# DIRAS2 – GTP-binding protein Di-Ras2, Homo sapiens

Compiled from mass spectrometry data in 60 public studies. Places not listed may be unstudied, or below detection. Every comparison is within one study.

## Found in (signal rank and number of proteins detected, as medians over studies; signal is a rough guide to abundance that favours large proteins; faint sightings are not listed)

- temporal cortex: rank 730 of 4800 (2 studies, 640 to 820)
- substantia nigra: rank 760 of 5000 (2 studies, 550 to 970)
- brainstem: rank 730 of 4000 (1 study)
- prefrontal cortex: rank 940 of 5000 (2 studies, 920 to 970)
- cerebral cortex: rank 1100 of 5500 (5 studies, 980 to 1600)
- cerebellum: rank 890 of 3700 (5 studies, 520 to 1300)
- CA1 region of hippocampus: rank 1100 of 5300 (1 study)
- entorhinal cortex: rank 1000 of 4800 (1 study)
- dentate gyrus: rank 1200 of 4900 (1 study)
- occipital cortex: rank 1200 of 3800 (1 study)
- perirhinal cortex: rank 1400 of 4900 (1 study)
- temporal lobe: rank 1200 of 3800 (1 study)
- frontal cortex: rank 1200 of 3700 (3 studies, 1200 to 2300)
- middle temporal gyrus: rank 1200 of 3200 (1 study)
- Purkinje cells: rank 1200 of 3400 (1 study)
- parietal cortex: rank 1300 of 3700 (1 study)
- sensorimotor cortex: rank 1200 of 3200 (1 study)
- premotor cortex: rank 1400 of 3700 (1 study)
- brain: rank 1700 of 4700 (5 studies, 1000 to 4000)
- midbrain organoids: rank 2000 of 6300 (1 study)
- iPSC-derived neurons: rank 2300 of 7500 (2 studies, 1600 to 3000)
- hippocampus: rank 1800 of 4200 (3 studies, 880 to 2100)
- iPSC-derived cortical neurons: rank 2100 of 4600 (1 study)
- olfactory bulb: rank 1800 of 3300 (1 study)
- motor cortex: rank 1900 of 3000 (1 study)
- induced neurons: rank 2800 of 6500 (2 studies, 1800 to 3700)
- white matter: rank 2100 of 3600 (3 studies, 1100 to 2100)
- cortical organoids: rank 2700 of 5500 (2 studies, 2100 to 3200)
- iPSC-derived midbrain dopaminergic neurons: rank 3200 of 6800 (2 studies, 2400 to 3900)
- telencephalic organoids: rank 3200 of 5900 (1 study)
- high-grade glioma: rank 3200 of 4600 (1 study)
- differentiated neural progenitor cells: rank 3800 of 5900 (1 study)
- cerebral organoids: rank 4000 of 6500 (2 studies, 3300 to 4700)
- iPSC-derived dopaminergic neurons: rank 5000 of 8800 (1 study)
- iPSC-derived macrophages: rank 5200 of 9100 (1 study)
- MAST109 cells: rank 5000 of 8700 (1 study)
- medulloblastoma: rank 5100 of 8200 (1 study)
- medulloblastoma tumor: rank 5100 of 8300 (1 study)

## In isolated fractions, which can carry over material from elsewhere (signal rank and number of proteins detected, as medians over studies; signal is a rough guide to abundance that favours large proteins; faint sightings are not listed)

- frontal cortex, sarkosyl-insoluble fraction: rank 380 of 2100 (1 study)
- angular gyrus, Sarkosyl-soluble fraction: rank 1200 of 4000 (1 study)
- angular gyrus, sarkosyl-insoluble fraction: rank 1800 of 7500 (1 study)
- cerebral cortex, synaptoneurosomes: rank 1500 of 5400 (1 study)

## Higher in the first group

- human cerebral organoids derived from stem cells; day 70 vs day 0 of differentiation: 2.4x (n=4)
- human cerebral organoids derived from stem cells; day 120 vs day 0 of differentiation: 3.1x (n=4)
- 10-week cortical organoids differentiated from human induced pluripotent stem cells vs human induced pluripotent stem cells (UCLiOO017-A-1 line); cortical organoids (IDMA medium) vs undifferentiated iPSCs: quantified only in IDMA organoid (n=3)
- 10-week cortical organoids differentiated from human induced pluripotent stem cells vs human induced pluripotent stem cells (UCLiOO017-A-1 line); cortical organoids (BrainPhys medium) vs undifferentiated iPSCs: quantified only in BrainPhys organoid (n=3)
- human neural stem cells differentiated in culture for 14 days vs human neural stem cells in culture; 14 days of differentiation (PBS) vs undifferentiated: quantified only in PBS (n=3)
- patient-derived GNS166 glioma stem cells cultured as adherent neural stem cell cultures; 5 µM FRB44 vs untreated: 3.7x (n=4)
- patient-derived GNS166 glioma stem cells cultured as adherent neural stem cell cultures; 5 µM FRB56 vs untreated: 3.9x (n=4)
- human hiPSC-derived Ngn2-induced neurons vs human hiPSCs; Ngn2-induced neurons (18 days) vs hiPSCs: 5.9x (n=2)
- human iPSC-derived cells carrying doxycycline-inducible NGN2, cultured feeder-free; day 7 of neuronal induction vs undifferentiated iPSCs: quantified only in Day 7 neurons (n=3)
- human iPSC-derived cells carrying doxycycline-inducible NGN2, cultured feeder-free; day 14 of neuronal induction vs undifferentiated iPSCs: quantified only in Day 14 neurons (n=3)
- human ReNcell neural stem cells differentiated into neurons; day 3 vs day 0 of neuronal induction, 2D culture: 2.1x (n=2)
- human ReNcell neural stem cells differentiated into neurons; day 8 vs day 0 of neuronal induction, 2D culture: 3.1x (n=2)
- human ReNcell neural stem cells differentiated into neurons; day 18 vs day 0 of neuronal induction, 2D culture: 4.5x (n=2)
- human ReNcell neural stem cells differentiated into neurons; day 3 vs day 0 of neuronal induction, 3D culture: 2.4x (n=2); this study has 2 more such comparisons
- intact dorsal forebrain-enriched telencephalic organoids grown from human H9 embryonic stem cells; day 60 vs day 40: 1.6x (n=3)
- intact dorsal forebrain-enriched telencephalic organoids grown from human H9 embryonic stem cells; day 90 vs day 60: 1.4x (n=3)

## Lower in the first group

- small extracellular vesicles from the supernatant of human iPSC-derived astrocytes; TNFα and IL-1β stimulation (14 days) vs unstimulated: quantified only in resting D14 (n=5)
- human MDA-MB-468 breast cancer cells; CD44 siRNA knockdown vs control: 1.4x (n=3)

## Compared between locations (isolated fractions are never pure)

- extracellular vesicles isolated by density gradient from postmortem brain tissue of individuals with Alzheimer's disease; density fraction 4 (endo-lysosomal-enriched EVs) vs fraction 1 (plasma membrane-enriched EVs): 2.3x higher (n=8)
- extracellular vesicles isolated by density gradient from postmortem brain tissue of individuals with Alzheimer's disease; density fraction 8 vs fraction 1: 5.2x higher (n=5)
- cortical brain tissue of healthy adult humans; isolated cerebral vessels vs bulk cortical tissue: 5.7x lower (n=4)

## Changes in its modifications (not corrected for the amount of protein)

- Y36 phosphorylation (Q96HU8): human DLD-1 cells; 10% serum (10 min) vs untreated: 7.6x higher (n=4)